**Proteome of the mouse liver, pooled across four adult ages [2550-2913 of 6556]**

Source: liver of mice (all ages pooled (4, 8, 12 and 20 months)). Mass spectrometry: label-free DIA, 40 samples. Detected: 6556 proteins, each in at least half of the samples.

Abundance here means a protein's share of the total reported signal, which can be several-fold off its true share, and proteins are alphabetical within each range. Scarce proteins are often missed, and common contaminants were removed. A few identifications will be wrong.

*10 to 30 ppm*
RIKEN cDNA 0610012G03 gene (0610012G03Rik) [A0A0J9YTR2]; RIKEN cDNA 1110065P20 gene (1110065P20Rik) [V9GXF1]; Mth938 domain-containing protein (Aamdc) [Q8R0P4]; Iron-sulfur clusters transporter ABCB7, mitochondrial (Abcb7) [Q61102]; Cytosolic acyl coenzyme A thioester hydrolase (Acot7) [Q91V12]; Lysosomal acid phosphatase (Acp2) [P24638]; Lysophosphatidic acid phosphatase type 6 (Acp6) [Q8BP40]; Actin, alpha skeletal muscle (Acta1) [P68134]; Adenosine deaminase (Ada) [P03958]; Adhesion G protein-coupled receptor E5 (Adgre5) [Q9Z0M6]; Adenylosuccinate lyase (Adsl) [P54822]; Adenylosuccinate synthetase isozyme 2 (Adss2) [P46664]; 1-acyl-sn-glycerol-3-phosphate acyltransferase gamma (Agpat3) [Q9D517]; S-adenosylhomocysteine hydrolase-like protein 1 (Ahcyl1) [Q80SW1]; Putative adenosylhomocysteinase 3 (Ahcyl2) [Q68FL4]; AHNAK nucleoprotein 2 (Ahnak2) [A0A7N9VR94]; Aminoacyl tRNA synthase complex-interacting multifunctional protein 2 (Aimp2) [Q8R010]; A-kinase anchor protein 12 (Akap12) [Q9WTQ5]; Fructose-bisphosphate aldolase C (Aldoc) [P05063]; Dolichyl-phosphate beta-glucosyltransferase (Alg5) [Q9DB25]; Anaphase-promoting complex subunit 13 (Anapc13) [Q8R034]; Ankyrin repeat domain-containing protein 17 (Ankrd17) [Q99NH0]; AP-2 complex subunit alpha-1 (Ap2a1) [P17426]; ADP-ribosylation factor-like protein 6-interacting protein 1 (Arl6ip1) [Q9JKW0]; Arf-GAP with SH3 domain, ANK repeat and PH domain-containing protein 1 (Asap1) [Q9QWY8]; Arf-GAP with SH3 domain, ANK repeat and PH domain-containing protein 2 (Asap2) [Q7SIG6]; Tether containing UBX domain for GLUT4 (Aspscr1) [Q8VBT9]; Isoaspartyl peptidase/L-asparaginase (Asrgl1) [Q8C0M9]; V-type proton ATPase subunit S1 (Atp6ap1) [Q9R1Q9]; BAG family molecular chaperone regulator 4 (Bag4) [Q8CI61].
Tyrosine-protein kinase BAZ1B (Baz1b) [Q9Z277]; B-cell lymphoma/leukemia 10 (Bcl10) [Q9Z0H7]; BMP-2-inducible protein kinase (Bmp2k) [Q91Z96]; BolA-like protein 2 (Bola2) [Q8BGS2]; Bromodomain-containing protein 4 (Brd4) [Q9ESU6]; Biotinidase (Btd) [Q8CIF4]; Mitotic checkpoint protein BUB3 (Bub3) [Q9WVA3]; Caspase activity and apoptosis inhibitor 1 (Caap1) [Q8VDY9]; Calmodulin-regulated spectrin-associated protein 3 (Camsap3) [Q80VC9]; Calpain-2 catalytic subunit (Capn2) [O08529]; Caspase-3 (Casp3) [P70677]; Caveolin-1 (Cav1) [P49817]; Caveolin-2 (Cav2) [Q9WVC3]; Chromobox protein homolog 3 (Cbx3) [P23198]; Coiled-coil domain-containing protein 12 (Ccdc12) [Q8R344]; Coiled-coil domain-containing protein 86 (Ccdc86) [Q9JJ89]; Coiled-coil domain-containing protein 91 (Ccdc91) [Q9D8L5]; Cyclin-Y (Ccny) [Q8BGU5]; H-2 class II histocompatibility antigen gamma chain (Cd74) [P04441]; Cdc42 effector protein 1 (Cdc42ep1) [Q91W92]; Cyclin-dependent kinase 11B (Cdk11b) [P24788]; Ceramide transfer protein (Cert1) [Q9EQG9]; CGG triplet repeat-binding protein 1 (Cggbp1) [Q8BHG9]; Calcium homeostasis endoplasmic reticulum protein (Cherp) [Q8CGZ0]; Charged multivesicular body protein 3 (Chmp3) [Q9CQ10]; Lipid transferase CIDEB (Cideb) [O70303]; Creatine kinase B-type (Ckb) [Q04447]; Chloride channel CLIC-like protein 1 (Clcc1) [Q99LI2]; Chloride intracellular channel protein 1 (Clic1) [Q9Z1Q5]; Calponin-2 (Cnn2) [Q08093].
Collagen alpha-1(IV) chain (Col4a1) [P02463]; Collagen alpha-2(V) chain (Col5a2) [Q3U962]; COP9 signalosome complex subunit 3 (Cops3) [O88543]; COP9 signalosome complex subunit 6 (Cops6) [O88545]; Ubiquinone biosynthesis O-methyltransferase, mitochondrial (Coq3) [Q8BMS4]; Coronin-1A (Coro1a) [O89053]; Ceruloplasmin (Cp) [Q61147]; Casein kinase II subunit beta (Csnk2b) [P67871]; Procathepsin L (Ctsl) [P06797]; Cullin-4A (Cul4a) [Q3TCH7]; Cytochrome P450 2C38 (Cyp2c38) [P56655]; Cytochrome P450 4A10 (Cyp4a10) [O88833]; Dephospho-CoA kinase domain-containing protein (Dcakd) [Q8BHC4]; Probable ATP-dependent RNA helicase DDX17 (Ddx17) [Q501J6]; ATP-dependent RNA helicase DDX3Y (Ddx3y) [Q62095]; DEP domain-containing mTOR-interacting protein (Deptor) [Q570Y9]; Derlin-2 (Derl2) [Q8BNI4]; DNA fragmentation factor subunit alpha (Dffa) [O54786]; Dehydrogenase/reductase SDR family member 7 (Dhrs7) [Q9CXR1]; ATP-dependent RNA helicase DHX29 (Dhx29) [Q6PGC1]; Death-inducer obliterator 1 (Dido1) [Q8C9B9]; H/ACA ribonucleoprotein complex subunit DKC1 (Dkc1) [Q9ESX5]; Disks large-associated protein 4 (Dlgap4) [B1AZP2]; DmX-like protein 1 (Dmxl1) [Q6PNC0]; DnaJ homolog subfamily B member 12 (Dnajb12) [Q9QYI4]; DnaJ homolog subfamily B member 6 (Dnajb6) [O54946]; DnaJ homolog subfamily C member 24 (Dnajc24) [Q91ZF0]; Dynamin-2 (Dnm2) [P39054]; Developmentally-regulated GTP-binding protein 1 (Drg1) [P32233]; Desmoplakin (Dsp) [E9Q557].
Dysbindin (Dtnbp1) [Q91WZ8]; E3 ubiquitin-protein ligase DTX3L (Dtx3l) [Q3UIR3]; Cytoplasmic dynein 1 intermediate chain 2 (Dync1i2) [O88487]; Cytoplasmic dynein 1 light intermediate chain 1 (Dync1li1) [Q8R1Q8]; Dynein light chain Tctex-type 3 (Dynlt3) [P56387]; Probable rRNA-processing protein EBP2 (Ebna1bp2) [Q9D903]; 116 kDa U5 small nuclear ribonucleoprotein component (Eftud2) [O08810]; Eukaryotic translation initiation factor 3 subunit K (Eif3k) [Q9DBZ5]; Eukaryotic translation initiation factor 3 subunit M (Eif3m) [Q99JX4]; Eukaryotic translation initiation factor 4E-binding protein 2 (Eif4ebp2) [P70445]; ER membrane protein complex subunit 1 (Emc1) [Q8C7X2]; ER membrane protein complex subunit 2 (Emc2) [Q9CRD2]; Endoplasmic reticulum membrane protein complex subunit 7 (Emc7) [Q9EP72]; Endoglin (Eng) [Q63961]; Ectonucleotide pyrophosphatase/phosphodiesterase family member 1 (Enpp1) [P06802]; Ectonucleotide pyrophosphatase/phosphodiesterase family member 3 (Enpp3) [Q6DYE8]; Ectonucleoside triphosphate diphosphohydrolase 1 (Entpd1) [P55772]; Endoplasmic reticulum-Golgi intermediate compartment protein 1 (Ergic1) [Q9DC16]; Epithelial splicing regulatory protein 2 (Esrp2) [Q8K0G8]; Protein FAM234A (Fam234a) [Q8C0Z1]; Protein FAM32A (Fam32a) [Q9CR80]; Protein FAM83H (Fam83h) [Q148V8]; FERM, ARHGEF and pleckstrin domain-containing protein 1 (Farp1) [F8VPU2]; FAT atypical cadherin 1 (Fat1) [A0A087WRT4]; Fasciculation and elongation protein zeta-2 (Fez2) [Q6TYB5]; Four and a half LIM domains protein 3 (Fhl3) [Q9R059]; FAD synthase (Flad1) [Q8R123]; Formin-binding protein 1 (Fnbp1) [Q80TY0]; Formin-binding protein 1-like (Fnbp1l) [Q8K012]; Glucose-6-phosphate 1-dehydrogenase X (G6pdx) [Q00612].
Cyclin-G-associated kinase (Gak) [Q99KY4]; Glycine--tRNA ligase (Gars1) [Q9CZD3]; Elongation factor G, mitochondrial (Gfm1) [Q8K0D5]; Glucose-induced degradation protein 8 homolog (Gid8) [Q9D7M1]; Gap junction beta-1 protein (Gjb1) [P28230]; Mannose-1-phosphate guanylyltransferase regulatory subunit alpha (Gmppa) [Q922H4]; Mannose-1-phosphate guanylyltransferase catalytic subunit beta (Gmppb) [Q8BTZ7]; GMP synthase [glutamine-hydrolyzing] (Gmps) [Q3THK7]; Guanine nucleotide-binding protein subunit alpha-11 (Gna11) [P21278]; Golgi-associated PDZ and coiled-coil motif-containing protein (Gopc) [Q8BH60]; Golgi reassembly-stacking protein 1 (Gorasp1) [Q91X51]; GPALPP motifs-containing protein 1 (Gpalpp1) [Q69ZC8]; G-patch domain and KOW motifs-containing protein (Gpkow) [Q56A08]; Glutathione S-transferase Mu 5 (Gstm5) [P48774]; Transcription initiation factor IIB (Gtf2b) [P62915]; General transcription factor IIF subunit 1 (Gtf2f1) [Q3THK3]; General transcription factor IIF subunit 2 (Gtf2f2) [Q8R0A0]; HCLS1-associated protein X-1 (Hax1) [O35387]; Hepatoma-derived growth factor-related protein 3 (Hdgfl3) [Q9JMG7]; Beta-hexosaminidase subunit alpha (Hexa) [P29416]; Porphobilinogen deaminase (Hmbs) [P22907]; Heterogeneous nuclear ribonucleoprotein R (Hnrnpr) [Q8VHM5]; 15-hydroxyprostaglandin dehydrogenase [NAD(+)] (Hpgd) [Q8VCC1]; Serine protease hepsin (Hpn) [O35453]; 3-keto-steroid reductase/17-beta-hydroxysteroid dehydrogenase 7 (Hsd17b7) [O88736]; 3 beta-hydroxysteroid dehydrogenase/Delta 5-->4-isomerase type 1 (Hsd3b1) [P24815]; Heat shock protein beta-1 (Hspb1) [P14602]; Interferon-activable protein 211 (Ifi211) [P0DOV1]; Interferon-induced transmembrane protein 2 (Ifitm2) [Q99J93]; Immunoglobulin heavy constant gamma 2B (Ighg2b) [P01867].
Immunoglobulin kappa variable 10-96 (Igkv10-96) [A0A140T8M1]; Pro-interleukin-16 (Il16) [O54824]; Phosphatidylinositide phosphatase SAC2 (Inpp5f) [Q8CDA1]; Immunity-related GTPase family M protein 1 (Irgm1) [Q60766]; IST1 homolog (Ist1) [Q9CX00]; Pre-mRNA-splicing factor ISY1 homolog (Isy1) [Q69ZQ2]; Inter alpha-trypsin inhibitor, heavy chain 4 (Itih4) [A6X935]; Protein ITPRID2 (Itprid2) [Q922B9]; KN motif and ankyrin repeat domains 1 (Kank1) [E9Q238]; KN motif and ankyrin repeat domain-containing protein 2 (Kank2) [Q8BX02]; E3 ubiquitin-protein ligase KCMF1 (Kcmf1) [Q80UY2]; Kinesin-1 heavy chain (Kif5b) [Q61768]; Importin subunit alpha-5 (Kpna1) [Q60960]; Keratin, type II cytoskeletal 7 (Krt7) [Q9DCV7]; KxDL motif-containing protein 1 (Kxd1) [Q80XH1]; L-2-hydroxyglutarate dehydrogenase, mitochondrial (L2hgdh) [Q91YP0]; Trans-L-3-hydroxyproline dehydratase (L3hypdh) [Q9CXA2]; Leucine--tRNA ligase, cytoplasmic (Lars1) [Q8BMJ2]; Lebercilin (Lca5) [Q80ST9]; Lipid droplet-associated hydrolase (Ldah) [Q8BVA5]; Leucine-rich repeat-containing protein 39 (Lrrc39) [Q8BGI7]; Leucine-rich repeat-containing protein 47 (Lrrc47) [Q505F5]; Lanosterol synthase (Lss) [Q8BLN5]; Luc7-like protein 3 (Luc7l3) [Q5SUF2]; Leucine zipper protein 1 (Luzp1) [Q8R4U7]; Cell growth-regulating nucleolar protein (Lyar) [Q08288]; Dolichyl-diphosphooligosaccharide--protein glycosyltransferase subunit MAGT1 (Magt1) [Q9CQY5]; Mannosyl-oligosaccharide 1,2-alpha-mannosidase IA (Man1a1) [P45700]; Epididymis-specific alpha-mannosidase (Man2b2) [O54782]; Dual specificity mitogen-activated protein kinase kinase 1 (Map2k1) [P31938].
Serine/threonine-protein kinase MARK2 (Mark2) [Q05512]; Methionine adenosyltransferase 2 subunit beta (Mat2b) [Q99LB6]; Methyl-CpG-binding domain protein 3 (Mbd3) [Q9Z2D8]; Mutated in colorectal cancers (Mcc) [E9PWI3]; Male-enhanced antigen 1 (Mea1) [Q64327]; Protein MEMO1 (Memo1) [Q91VH6]; Mitochondrial fission factor (Mff) [Q6PCP5]; Mitoguardin 2 (Miga2) [Q8BK03]; Misshapen-like kinase 1 (Mink1) [Q9JM52]; Molybdenum cofactor biosynthesis protein 1 (Mocs1) [Q5RKZ7]; Adenylyltransferase and sulfurtransferase MOCS3 (Mocs3) [A2BDX3]; Large ribosomal subunit protein mL53 (Mrpl53) [Q9D1H8]; Small ribosomal subunit protein bS16m (Mrps16) [Q9CPX7]; Small ribosomal subunit protein mS23 (Mrps23) [Q8VE22]; Small ribosomal subunit protein uS7m (Mrps7) [Q80X85]; Myocardin-related transcription factor B (Mrtfb) [P59759]; Methionine-R-sulfoxide reductase B3, mitochondrial (Msrb3) [Q8BU85]; Cytochrome c oxidase subunit 3 (mt-Co3) [P00416]; Mitochondrial transcription rescue factor 1 (Mtres1) [Q9CQF4]; Murinoglobulin-2 (Mug2) [P28666]; Myelin expression factor 2 (Myef2) [Q8C854]; Unconventional myosin-Ib (Myo1b) [P46735]; Unconventional myosin-Ic (Myo1c) [Q9WTI7]; Unconventional myosin-Ie (Myo1e) [E9Q634]; Unconventional myosin-VI (Myo6) [Q64331]; N-acetylneuraminate-9-phosphate synthase (Nans) [Q99J77]; N-acetyltransferase 8 (Nat8) [Q9JIY7]; Nuclear receptor corepressor 1 (Ncor1) [Q60974]; Nicastrin (Ncstn) [P57716]; Nuclear distribution protein nudE homolog 1 (Nde1) [Q9CZA6].
Serine/threonine-protein kinase Nek7 (Nek7) [Q9ES74]; NHL repeat-containing protein 3 (Nhlrc3) [Q8CCH2]; H/ACA ribonucleoprotein complex subunit 3 (Nop10) [Q9CQS2]; Nardilysin (Nrdc) [Q8BHG1]; ADP-sugar pyrophosphatase (Nudt5) [Q9JKX6]; Nuclear pore complex protein Nup98-Nup96 (Nup98) [Q6PFD9]; Nuclear transport factor 2 (Nutf2) [P61971]; Optic atrophy 3 protein homolog (Opa3) [Q505D7]; Oxidation resistance protein 1 (Oxr1) [Q4KMM3]; Platelet-activating factor acetylhydrolase 2, cytoplasmic (Pafah2) [Q8VDG7]; Protein PALS2 (Pals2) [Q9JLB0]; Pantothenate kinase 1 (Pank1) [Q8K4K6]; Poly(A) polymerase alpha (Papola) [Q61183]; Protein mono-ADP-ribosyltransferase PARP3 (Parp3) [Q3ULW8]; [Pyruvate dehydrogenase (acetyl-transferring)] kinase isozyme 2, mitochondrial (Pdk2) [Q9JK42]; Peroxisomal ATPase PEX1 (Pex1) [Q5BL07]; 6-phosphofructo-2-kinase/fructose-2,6-bisphosphatase 1 (Pfkfb1) [P70266]; Phosphopentomutase (Pgm2) [Q7TSV4]; Glycerol-3-phosphate phosphatase (Pgp) [Q8CHP8]; Phospholipase A-2-activating protein (Plaa) [P27612]; Pleckstrin homology domain-containing, family A member 5 (Plekha5) [E9Q6H8]; Phosphomevalonate kinase (Pmvk) [Q9D1G2]; Polymerase delta-interacting protein 3 (Poldip3) [Q8BG81]; DNA polymerase epsilon subunit 3 (Pole3) [Q9JKP7]; Serine/threonine-protein phosphatase PP1-beta catalytic subunit (Ppp1cb) [P62141]; Serine/threonine-protein phosphatase 4 regulatory subunit 2 (Ppp4r2) [Q0VGB7]; Serine/threonine-protein phosphatase 6 catalytic subunit (Ppp6c) [Q9CQR6]; cAMP-dependent protein kinase type I-alpha regulatory subunit (Prkar1a) [Q9DBC7]; PRKR-interacting protein 1 (Prkrip1) [Q9CWV6]; Proline and serine-rich protein 2 (Proser2) [Q8C5R2].
Prospero homeobox protein 1 (Prox1) [P48437]; Pre-mRNA-processing factor 19 (Prpf19) [Q99KP6]; Phosphoribosyl pyrophosphate synthase-associated protein 1 (Prpsap1) [Q9D0M1]; Proline-rich protein 12 (Prr12) [E9PYL2]; Proteasome assembly chaperone 1 (Psmg1) [Q9JK23]; Protein-tyrosine kinase 2-beta (Ptk2b) [Q9QVP9]; Tyrosine-protein phosphatase non-receptor type 11 (Ptpn11) [P35235]; Pumilio homolog 1 (Pum1) [Q80U78]; Transcriptional regulator protein Pur-beta (Purb) [O35295]; Protein preY, mitochondrial (Pyurf) [Q9D1C3]; Splicing factor C9orf78 homolog (Q3TQI7); Uncharacterized protein C1orf198 homolog (Q8C3W1); UPF0598 protein C8orf82 homolog (Q8VE95); Uncharacterized protein C11orf98 homolog (Q9D937); Ras-related protein Rab-21 (Rab21) [P35282]; Ras-related protein Rab-32 (Rab32) [Q9CZE3]; Ras-related protein Rab-9A (Rab9a) [Q9R0M6]; Rab GTPase-binding effector protein 1 (Rabep1) [O35551]; Rab GTPase-binding effector protein 2 (Rabep2) [Q91WG2]; Rab-like protein 6 (Rabl6) [Q5U3K5]; E3 SUMO-protein ligase RanBP2 (Ranbp2) [Q9ERU9]; Ran GTPase-activating protein 1 (Rangap1) [P46061]; Ras-related protein Rap-1b (Rap1b) [Q99JI6]; E3 ubiquitin-protein ligase RBX1 (Rbx1) [P62878]; Regulator of chromosome condensation (Rcc1) [Q8VE37]; Transcription factor p65 (Rela) [Q04207]; RAB11-binding protein RELCH (Relch) [Q148V7]; Mitochondrial Rho GTPase 1 (Rhot1) [Q8BG51]; Serine/threonine-protein kinase RIO3 (Riok3) [Q9DBU3]; Receptor-interacting serine/threonine-protein kinase 1 (Ripk1) [Q60855].
E3 ubiquitin-protein ligase RNF126 (Rnf126) [Q91YL2]; E3 ubiquitin-protein ligase RNF185 (Rnf185) [Q91YT2]; mRNA cap guanine-N(7) methyltransferase (Rnmt) [Q9D0L8]; Ribulose-phosphate 3-epimerase (Rpe) [Q8VEE0]; Ribonuclease P protein subunit p25-like protein (Rpp25l) [Q99JH1]; Active regulator of SIRT1 (Rps19bp1) [Q8C6B9]; Ribosomal RNA processing protein 1 homolog A (Rrp1) [P56183]; Ribosome biogenesis regulatory protein homolog (Rrs1) [Q9CYH6]; RuvB-like 2 (Ruvbl2) [Q9WTM5]; Serum amyloid A-1 protein (Saa1) [P05366]; Small COPII coat GTPase SAR1A (Sar1a) [P36536]; SAYSvFN domain-containing protein 1 (Saysd1) [Q8K190]; Secretory carrier-associated membrane protein 3 (Scamp3) [O35609]; Thioredoxin reductase-like selenoprotein T (Selenot) [P62342]; Selenide, water dikinase 1 (Sephs1) [Q8BH69]; Plasma protease C1 inhibitor (Serping1) [P97290]; Splicing factor 3A subunit 3 (Sf3a3) [Q9D554]; Sphingosine-1-phosphate lyase 1 (Sgpl1) [Q8R0X7]; SH3 and multiple ankyrin repeat domains protein 3 (Shank3) [Q4ACU6]; Protein Shroom1 (Shroom1) [Q5SX79]; Superkiller complex protein 2 (Skic2) [Q6NZR5]; Solute carrier family 22 member 27 (Slc22a27) [Q76M72]; Solute carrier family 25 member 16 (Slc25a16) [Q8C0K5]; Mitochondrial 2-oxodicarboxylate carrier (Slc25a21) [Q8BZ09]; Solute carrier family 25 member 45 (Slc25a45) [Q8CFJ7]; Metal cation symporter ZIP14 (Slc39a14) [Q75N73]; Sodium- and chloride-dependent GABA transporter 2 (Slc6a13) [P31649]; Solute carrier organic anion transporter family member 1A6 (Slco1a6) [Q99J94]; SAFB-like transcription modulator (Sltm) [Q8CH25]; Pre-mRNA-splicing factor SLU7 (Slu7) [Q8BHJ9].
Stromal membrane-associated protein 2 (Smap2) [Q7TN29]; Small nuclear ribonucleoprotein Sm D1 (Snrpd1) [P62315]; Small nuclear ribonucleoprotein F (Snrpf) [P62307]; Vinexin (Sorbs3) [Q9R1Z8]; Spartin (Spart) [Q8R1X6]; Mitochondrial inner membrane m-AAA protease component paraplegin (Spg7) [Q3ULF4]; SPRY domain-containing protein 4 (Spryd4) [Q91WK1]; Signal recognition particle receptor subunit beta (Srprb) [P47758]; Serine/threonine-protein kinase 4 (Stk4) [Q9JI11]; Steryl-sulfatase (Sts) [P50427]; Syntaxin-6 (Stx6) [Q9JKK1]; Succinyl-CoA:glutarate CoA-transferase (Sugct) [Q7TNE1]; Surfeit locus protein 6 (Surf6) [P70279]; Synaptophysin-like protein 1 (Sypl1) [O09117]; Threonine--tRNA ligase 2, cytoplasmic (Tars3) [Q8BLY2]; Tyrosine aminotransferase (Tat) [Q8QZR1]; TBC1 domain family member 5 (Tbc1d5) [Q80XQ2]; Tubulin-folding cofactor B (Tbcb) [Q9D1E6]; Tubulin-specific chaperone C (Tbcc) [Q8VCN9]; Tubulin-specific chaperone cofactor E-like protein (Tbcel) [Q8C5W3]; Testis development-related protein (Tdrp) [Q8C5P7]; Transcription factor EB (Tfeb) [Q9R210]; Transferrin receptor protein 2 (Tfr2) [Q9JKX3]; THO complex subunit 2 (Thoc2) [B1AZI6]; TIP41-like protein (Tiprl) [Q8BH58]; Talin-2 (Tln2) [Q71LX4]; Transmembrane 9 superfamily member 3 (Tm9sf3) [Q9ET30]; Transmembrane 9 superfamily member 4 (Tm9sf4) [Q8BH24]; Transmembrane protein 126A (Tmem126a) [Q9D8Y1]; Sigma intracellular receptor 2 (Tmem97) [Q8VD00].
Thioredoxin-related transmembrane protein 1 (Tmx1) [Q8VBT0]; Transportin-1 (Tnpo1) [Q8BFY9]; Trinucleotide repeat-containing gene 6B protein (Tnrc6b) [Q8BKI2]; Tenascin XB (Tnxb) [A0A5F8MPH8]; Mitochondrial import receptor subunit TOM40 homolog (Tomm40) [Q9QYA2]; Tumor protein D53 (Tpd52l1) [O54818]; TSC22 domain family protein 3 (Tsc22d3) [Q9Z2S7]; Titin (Ttn) [A2ASS6]; Ubiquitin-conjugating enzyme E2 G2 (Ube2g2) [P60605]; Ubiquitin-conjugating enzyme E2 H (Ube2h) [P62257]; Ubiquitin-conjugating enzyme E2 R2 (Ube2r2) [Q6ZWZ2]; Ubiquitin-protein ligase E3A (Ube3a) [O08759]; E3 UFM1-protein ligase 1 (Ufl1) [Q8CCJ3]; Vesicle transport protein USE1 (Use1) [Q9CQ56]; Ubiquitin carboxyl-terminal hydrolase 47 (Usp47) [Q8BY87]; Ubiquitin carboxyl-terminal hydrolase 9X (Usp9x) [P70398]; Utrophin (Utrn) [E9Q6R7]; Prefoldin subunit 3 (Vbp1) [P61759]; Vacuolar ATPase assembly protein VMA22 (Vma22) [Q8VE99]; Pantetheinase (Vnn1) [Q9Z0K8]; Intermembrane lipid transfer protein VPS13C (Vps13c) [Q8BX70]; Wings apart-like protein homolog (Wapl) [Q65Z40]; WD repeat-containing protein 11 (Wdr11) [Q8K1X1]; WD repeat-containing protein 91 (Wdr91) [Q7TMQ7]; WAS/WASL-interacting protein family member 1 (Wipf1) [Q8K1I7]; WAS/WASL-interacting protein family member 2 (Wipf2) [Q6PEV3]; YLP motif-containing protein 1 (Ylpm1) [Q9R0I7]; YTH domain-containing family protein 1 (Ythdf1) [P59326]; Zinc finger and BTB domain-containing protein 20 (Zbtb20) [Q8K0L9]; Protein archease (Zbtb8os) [Q505B7].
Abscission/NoCut checkpoint regulator (Zfyve19) [Q9DAZ9]; Zinc finger matrin-type protein 2 (Zmat2) [Q9CPW7]; Zinc finger protein 219 (Znf219) [Q6IQX8]; Zinc finger protein 593 (Znf593) [Q9DB42].